## Zymomonas mobilis ZMO0140 (protein-tyrosine-phosphatase)

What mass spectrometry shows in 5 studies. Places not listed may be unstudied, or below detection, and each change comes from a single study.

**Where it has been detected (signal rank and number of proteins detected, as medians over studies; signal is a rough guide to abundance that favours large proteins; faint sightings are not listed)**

- cultured cells — no. 620 of 1500 (5 studies, 470 to 720)

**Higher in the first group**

- cellobiose-adapted growth vs glucose growth, in extracellular fraction (culture supernatant) of Zymomonas mobilis ZM4 expressing Caulobacter crescentus glycosyl hydrolase GH3: 1.5× (n=3)
- sucrose-adapted growth vs glucose growth, in extracellular fraction (culture supernatant) of Zymomonas mobilis ZM4 expressing Caulobacter crescentus glycosyl hydrolase GH3: 1.6× (n=3)